**yjbL, UPF0738 protein YjbL, Bacillus subtilis**

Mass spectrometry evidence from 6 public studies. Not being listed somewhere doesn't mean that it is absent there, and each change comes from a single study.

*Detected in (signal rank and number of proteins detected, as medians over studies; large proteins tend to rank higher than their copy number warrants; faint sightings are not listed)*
• cultured cells  no. 750 of 1800 (4 studies, 300 to 1400)
• pellicle biofilm  no. 900 of 2500 (1 study)
• spores and germinating cells  no. 830 of 1500 (1 study)

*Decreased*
• pellicle biofilm of Bacillus subtilis NCIB 3610; 20 h vs 8 h of biofilm growth: 1.7x (n=3)
• pellicle biofilm of Bacillus subtilis NCIB 3610; 32 h vs 8 h of biofilm growth: 2.3x (n=3)